## Succinate--CoA ligase [ADP/GDP-forming] subunit alpha, mitochondrial (Suclg1), Mus musculus [Q9WUM5] (entries 1 to 259 of 518)

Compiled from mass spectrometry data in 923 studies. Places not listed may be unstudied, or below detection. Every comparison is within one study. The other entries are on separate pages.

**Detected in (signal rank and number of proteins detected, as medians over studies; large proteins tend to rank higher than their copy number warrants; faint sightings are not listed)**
sperm — no. 34 of 4200 (3 studies, 11 to 110)
intestinal epithelial cells — no. 57 of 7300 (1 study)
adipose tissue — no. 63 of 6500 (1 study)
brown adipose tissue — no. 68 of 3800 (12 studies, middle half 54 to 95)
muscle-tendon junction — no. 110 of 3400 (1 study)
right ventricle — no. 130 of 4800 (4 studies, 93 to 150)
round spermatids — no. 150 of 6100 (2 studies, 97 to 200)
hepatocytes — no. 120 of 3600 (6 studies, 33 to 800)
left ventricle — no. 140 of 4600 (7 studies, 74 to 210)
kidney — no. 160 of 4600 (29 studies, middle half 130 to 200)
hepatoma cells — no. 220 of 8600 (1 study)
heart — no. 150 of 3300 (40 studies, middle half 120 to 190)
astrocytes — no. 210 of 6800 (2 studies, 200 to 230)
extensor digitorum longus muscle — no. 150 of 3400 (2 studies, 90 to 210)
rectus femoris muscle — no. 140 of 2700 (1 study)
heart left ventricle — no. 130 of 2500 (8 studies, middle half 120 to 220)
Purkinje cells — no. 140 of 2600 (1 study)
right atrium — no. 200 of 5500 (2 studies, 180 to 220)
left atrium — no. 200 of 5300 (2 studies, 170 to 230)
testis — no. 190 of 4800 (10 studies, middle half 160 to 260)
colon enterocytes — no. 110 of 1500 (1 study)
frontal cortex — no. 180 of 4200 (3 studies, 100 to 600)
gastric epithelial cells — no. 190 of 4400 (1 study)
kidney (Mus musculus with Mouse kidney parvovirus) — no. 130 of 2100 (1 study)
colon absorptive progenitor cells — no. 120 of 1600 (1 study)
colon crypt stem cells — no. 120 of 1600 (1 study)
colon epithelial cells — no. 210 of 4700 (5 studies, 89 to 1600)
corpus callosum — no. 220 of 5100 (2 studies, 170 to 260)
submandibular gland — no. 190 of 3900 (1 study)
heart infarct border zone — no. 170 of 2900 (1 study)
muscle — no. 180 of 3500 (3 studies, 110 to 210)
colon secretory progenitor cells — no. 110 of 1100 (1 study)
quadriceps muscle — no. 190 of 3100 (3 studies, 30 to 220)
tibialis anterior muscle — no. 150 of 1900 (4 studies, 98 to 190)
small intestine epithelium — no. 220 of 4200 (2 studies, 140 to 300)
skeletal muscle — no. 190 of 3200 (17 studies, middle half 130 to 220)
Y1 cells — no. 200 of 3400 (1 study)
liver-recruited macrophages — no. 240 of 4600 (1 study)
subcutaneous adipose tissue — no. 280 of 6200 (2 studies, 210 to 350)
soleus muscle — no. 210 of 3500 (8 studies, middle half 120 to 250)
liver — no. 240 of 4300 (99 studies, middle half 190 to 330)
reprogrammed hepatocytes — no. 230 of 3800 (1 study)
gastrocnemius muscle — no. 180 of 2300 (8 studies, middle half 150 to 220)
spinal cord — no. 210 of 3300 (6 studies, 97 to 560)
glomerulus — no. 250 of 4200 (5 studies, 41 to 890)
brain endothelial cells — no. 230 of 3700 (6 studies, 120 to 610)
cultured hippocampal neurons — no. 260 of 4400 (1 study)
proximal colon — no. 310 of 5900 (1 study)
ventral tegmental area — no. 230 of 3200 (1 study)
kidney tubules — no. 320 of 6100 (2 studies, 310 to 330)
cecum — no. 270 of 4200 (1 study)
hypothalamus — no. 260 of 3900 (9 studies, middle half 260 to 290)
visceral adipose tissue — no. 340 of 6300 (2 studies, 280 to 390)
cerebellum — no. 260 of 3500 (12 studies, middle half 200 to 350)
sublingual gland — no. 280 of 3900 (1 study)
triceps brachii muscle — no. 200 of 2000 (1 study)
olfactory bulb — no. 280 of 3600 (3 studies, 92 to 550)
inhibitory forebrain neurons — no. 290 of 3800 (1 study)
stomach — no. 420 of 7700 (3 studies, 150 to 490)
KP-1 cells — no. 290 of 3600 (1 study)
colon tuft cells — no. 140 of 830 (1 study)
thoracic aorta — no. 320 of 4400 (2 studies, 230 to 420)
pancreatic islets — no. 360 of 5500 (7 studies, 89 to 980)
cardiomyocytes — no. 200 of 1600 (4 studies, 120 to 230)
hippocampus — no. 310 of 4000 (50 studies, middle half 210 to 410)
distal colon — no. 380 of 6000 (1 study)
striatum — no. 340 of 4700 (11 studies, middle half 230 to 430)
thalamus — no. 380 of 5200 (2 studies, 340 to 410)
IMG microglial cells — no. 470 of 7700 (2 studies, 460 to 470)
colon epithelium (Mus musculus with Citrobacter rodentium) — no. 430 of 6300 (1 study)
brain — no. 350 of 4300 (47 studies, middle half 260 to 430)
epididymal white adipose tissue — no. 380 of 4800 (5 studies, 200 to 870)
motor cortex — no. 250 of 2100 (1 study)
hippocampal graft (Homo sapiens with Mus musculus) — no. 490 of 7600 (1 study)
cerebral cortex — no. 380 of 4400 (16 studies, middle half 280 to 580)
MIN6 cells — no. 430 of 5600 (2 studies, 350 to 520)
gonadal white adipocytes — no. 500 of 7600 (1 study)
splenic red pulp macrophages — no. 470 of 6400 (1 study)
C2C12 myotubes — no. 360 of 3800 (3 studies, 300 to 400)
mIMCD-3 cells — no. 420 of 5100 (2 studies, 280 to 560)
ML-1 cells — no. 500 of 7000 (1 study)
primary hepatocytes — no. 420 of 4900 (2 studies, 260 to 580)
prefrontal cortex — no. 460 of 5600 (4 studies, 180 to 700)
hippocampal neurons — no. 530 of 7300 (2 studies, 280 to 770)
Paneth cells (Mus musculus with Salmonella enterica) — no. 420 of 4600 (1 study)
EpH4 cells — no. 260 of 1800 (1 study)
dorsal root ganglion — no. 550 of 7900 (3 studies, 310 to 720)
blood progenitor cells — no. 570 of 8300 (1 study)
brainstem — no. 360 of 3300 (1 study)
ovary — no. 540 of 6900 (2 studies, 460 to 610)
hematopoietic progenitor cells — no. 530 of 6600 (1 study)
Neuro-2a cells — no. 480 of 5200 (4 studies, 360 to 620)
large intestine — no. 570 of 7300 (1 study)
Hepa 1-6 cells — no. 530 of 6100 (2 studies, 330 to 720)
cortex — no. 390 of 3400 (4 studies, 320 to 980)
primary neurons — no. 480 of 5000 (2 studies, 380 to 580)
marginal zone B cells — no. 480 of 4900 (1 study)
splenic marginal zone B cells — no. 480 of 4900 (1 study)
nucleus accumbens — no. 280 of 1700 (4 studies, 140 to 450)
Paneth cells — no. 460 of 4600 (1 study)
natural killer cells — no. 470 of 4600 (2 studies, 350 to 580)
thymus — no. 610 of 7800 (3 studies, 600 to 800)
bone marrow-derived dendritic cells (Mus musculus with Murine coronavirus) — no. 350 of 2600 (1 study)
jejunum — no. 470 of 4500 (4 studies, 290 to 1800)
circle of Willis — no. 450 of 4000 (1 study)
colon — no. 420 of 3300 (12 studies, middle half 390 to 450)
aorta — no. 380 of 2800 (6 studies, 180 to 610)
colonic mucus — no. 280 of 1500 (1 study)
lymph node fibroblastic reticular cells — no. 380 of 2800 (1 study)
pancreas — no. 380 of 2700 (5 studies, 220 to 1100)
intestinal organoids — no. 500 of 4600 (3 studies, 360 to 650)
midbrain — no. 530 of 5100 (1 study)
KPK cells — no. 450 of 3700 (1 study)
cortical thymic epithelial cells — no. 410 of 2900 (1 study)
peritoneal macrophages — no. 620 of 6800 (1 study)
kidney glomerulus — no. 710 of 8800 (1 study)
superior mesenteric artery — no. 380 of 2400 (1 study)
forebrain — no. 530 of 4700 (2 studies, 220 to 840)
gonadal adipose tissue — no. 620 of 6400 (1 study)
J774A.1 cells — no. 590 of 5900 (1 study)
bone marrow inflammatory monocytes — no. 630 of 6700 (1 study)
cortical neurons — no. 540 of 4900 (9 studies, middle half 470 to 1000)
intestinal crypts — no. 500 of 4100 (1 study)
cardiac outflow tract — no. 620 of 6200 (1 study)
prostate — no. 440 of 3100 (2 studies, 420 to 450)
primary myoblasts — no. 560 of 5000 (2 studies, 460 to 660)
hippocampal CA pyramidal cell layer — no. 480 of 3800 (1 study)
lung — no. 570 of 5000 (21 studies, middle half 490 to 940)
spinal cord neural stem cells — no. 580 of 5400 (1 study)
bone marrow monocytes — no. 520 of 4100 (1 study)
pluripotent stem cells — no. 680 of 7000 (1 study)
Hoxb8-derived macrophages — no. 580 of 5100 (2 studies, 520 to 650)
trachea — no. 290 of 1300 (1 study)
colon (Mus musculus with Citrobacter rodentium) — no. 560 of 4700 (1 study)
pancreatic epithelial cells — no. 600 of 5400 (1 study)
mixed forebrain culture — no. 480 of 3300 (1 study)
medial prefrontal cortex — no. 410 of 2400 (1 study)
lineage-negative bone marrow cells — no. 530 of 4000 (1 study)
caudate putamen — no. 330 of 1500 (1 study)
podocytes — no. 630 of 5500 (2 studies, 380 to 880)
small cell lung cancer cells — no. 650 of 5700 (1 study)
medial forebrain bundle — no. 330 of 1500 (1 study)
CD4+ T cells — no. 680 of 6100 (9 studies, middle half 660 to 840)
ventral mesencephalon — no. 340 of 1500 (1 study)
microglia — no. 670 of 5600 (10 studies, middle half 570 to 770)
bEnd.3 cells — no. 650 of 5300 (2 studies, 580 to 720)
cancer-associated fibroblasts — no. 660 of 5500 (1 study)
RAW264.7 cells — no. 640 of 5100 (4 studies, 620 to 780)
immortalized bone marrow-derived macrophages — no. 600 of 4400 (5 studies, 380 to 1900)
GT1-7 cells — no. 550 of 3700 (1 study)
pancreatic cancer cells — no. 760 of 7100 (1 study)
ileum — no. 550 of 3600 (2 studies, 480 to 620)
cortico-hippocampal neurons — no. 570 of 3800 (1 study)
subcutaneous white adipose tissue — no. 720 of 6100 (3 studies, 490 to 790)
kidney medullary cells — no. 610 of 4200 (1 study)
dentate gyrus granule cell layer — no. 580 of 3700 (1 study)
aortic root — no. 460 of 2400 (1 study)
skeletal muscle fibers — no. 360 of 1500 (3 studies, 110 to 380)
cornea — no. 320 of 1100 (1 study)
mesangial cells — no. 580 of 3500 (1 study)
spinal cord stem cell cultures — no. 690 of 4900 (1 study)
LM3 cells — no. 750 of 5800 (1 study)
glomeruli — no. 970 of 9700 (1 study)
pulmonary artery smooth muscle cells — no. 460 of 2200 (1 study)
B16-F10 cells — no. 850 of 7400 (1 study)
dentate gyrus — no. 610 of 3800 (2 studies, 92 to 1100)
osteoclasts — no. 590 of 3400 (1 study)
fibroblasts — no. 800 of 6400 (2 studies, 700 to 900)
calvarial osteoblasts — no. 700 of 4800 (1 study)
naive CD8+ T cells — no. 690 of 4700 (2 studies, 570 to 820)
activated splenocytes — no. 720 of 5000 (1 study)
flexor digitorum brevis muscle — no. 410 of 1700 (1 study)
induced regulatory T cells — no. 620 of 3800 (1 study)
somites — no. 890 of 7500 (1 study)
bone marrow — no. 680 of 4400 (4 studies, 400 to 850)
BV-2 cells — no. 800 of 6000 (5 studies, 490 to 1100)
spinal cord macrophages — no. 950 of 8400 (1 study)
diaphragm — no. 810 of 6100 (1 study)
somatosensory cortex — no. 160 of 250 (1 study)
CD8+ T cells — no. 840 of 6500 (15 studies, middle half 640 to 1200)
tenocytes — no. 830 of 6200 (1 study)
anterior presomitic mesoderm — no. 920 of 7500 (1 study)
alveolar type 2 cells — no. 650 of 3700 (1 study)
BMA3.1A7 cells — no. 790 of 5500 (1 study)
neural retina — no. 840 of 6200 (2 studies, 350 to 1300)
spleen B cells — no. 820 of 5900 (2 studies, 660 to 970)
nucleus pulposus — no. 700 of 4300 (1 study)
spleen — no. 850 of 6300 (12 studies, middle half 570 to 1100)
splenic CD4+ T cells — no. 440 of 1700 (1 study)
preCFU-E bone marrow progenitors — no. 720 of 4400 (1 study)
posterior presomitic mesoderm — no. 930 of 7400 (1 study)
muscle stem cells — no. 830 of 5900 (2 studies, 720 to 930)
intestine — no. 840 of 6000 (4 studies, 530 to 980)
C2C12 cells — no. 850 of 6100 (2 studies, 740 to 950)
T cells — no. 780 of 5100 (4 studies, 570 to 1000)
iKras PDAC cells — no. 780 of 5100 (1 study)
retina — no. 610 of 3000 (16 studies, middle half 420 to 870)
blood basophils — no. 670 of 3700 (1 study)
blastocyst — no. 720 of 4300 (4 studies, 560 to 1200)
preosteoclasts — no. 830 of 5600 (1 study)
cortical projection neurons — no. 420 of 1400 (1 study)
RAW264.7 cells (Mus musculus with Streptococcus suis) — no. 600 of 2800 (1 study)
preMegE bone marrow progenitors — no. 730 of 4200 (1 study)
cultured microglia — no. 950 of 7000 (1 study)
E0771 cells — no. 880 of 6000 (1 study)
lung tumor — no. 810 of 5000 (2 studies, 670 to 960)
Pfa1 embryonic fibroblasts — no. 510 of 1900 (1 study)
embryonic fibroblasts — no. 810 of 4800 (26 studies, middle half 660 to 1300)
activated B cells — no. 1000 of 7800 (2 studies, 870 to 1200)
oocytes and preimplantation embryos — no. 600 of 2600 (1 study)
spleen T cells — no. 680 of 3300 (1 study)
glomerular endothelial cells — no. 750 of 4000 (1 study)
pelvis — no. 930 of 6100 (1 study)
immortalized macrophages — no. 700 of 3400 (2 studies, 390 to 1000)
cortical cultures (Mus musculus with Human alphaherpesvirus 1) — no. 760 of 4100 (1 study)
skin fibroblasts — no. 880 of 5400 (1 study)
neural stem cells — no. 720 of 3600 (4 studies, 440 to 1500)
T-cell blasts — no. 780 of 4100 (1 study)
AML12 cells — no. 780 of 4100 (3 studies, 290 to 1200)
cortical GFP-negative cells — no. 840 of 4700 (1 study)
kidney cortex — no. 520 of 1800 (1 study)
macrophages — no. 920 of 5500 (2 studies, 400 to 1400)
spermatogonia — no. 960 of 5900 (2 studies, 900 to 1000)
embryonic heart ventricle — no. 280 of 500 (1 study)
spermatocytes — no. 1100 of 7000 (1 study)
peritoneal exudate cells — no. 880 of 4700 (1 study)
RIL-175 cells — no. 560 of 1900 (1 study)
embryonic stem cells — no. 910 of 4900 (26 studies, middle half 820 to 1200)
sciatic nerve — no. 1000 of 6400 (5 studies, 790 to 1800)
N9 microglia — no. 1100 of 6300 (1 study)
type II pneumocytes — no. 530 of 1600 (1 study)
embryo head — no. 1100 of 7400 (1 study)
cytotoxic T cells — no. 1100 of 6600 (5 studies, 920 to 1400)
Ba/F3 cells — no. 950 of 4900 (3 studies, 900 to 1500)
middle cerebral artery — no. 440 of 1100 (1 study)
LSK hematopoietic stem and progenitor cells — no. 530 of 1500 (1 study)
Hoxb8-FL cells — no. 690 of 2600 (1 study)
forearm bone — no. 1100 of 6400 (1 study)
lacrimal gland — no. 520 of 1500 (1 study)
B16 cells — no. 1000 of 5600 (1 study)
LLC cells — no. 1000 of 5500 (1 study)
cortical cultures — no. 900 of 4200 (1 study)
gastruloids — no. 980 of 5000 (1 study)
peritoneal mast cells — no. 970 of 4700 (1 study)
ear dermis — no. 630 of 2000 (1 study)
cardiac endothelial cells — no. 660 of 2100 (1 study)
MEF cells — no. 1000 of 5100 (1 study)
lens — no. 800 of 3100 (2 studies, 700 to 900)
bone marrow-derived macrophages — no. 950 of 4300 (12 studies, middle half 830 to 1000)
B cells — no. 1100 of 6000 (3 studies, 660 to 1600)
neuroblastoma tumor — no. 1300 of 8200 (2 studies, 490 to 2200)
aortic arch — no. 600 of 1700 (3 studies, 220 to 870)
3T3-L1 adipocytes — no. 800 of 3000 (1 study)
AML cells — no. 1100 of 5600 (1 study)
NCU10K cells — no. 900 of 3600 (1 study)
back skin — no. 910 of 3600 (1 study)
femur — no. 940 of 3700 (2 studies, 580 to 1300)
bone marrow-derived macrophages (Mus musculus with Mycobacterium avium) — no. 710 of 2100 (1 study)
hematopoietic stem cells — no. 610 of 1500 (3 studies, 490 to 610)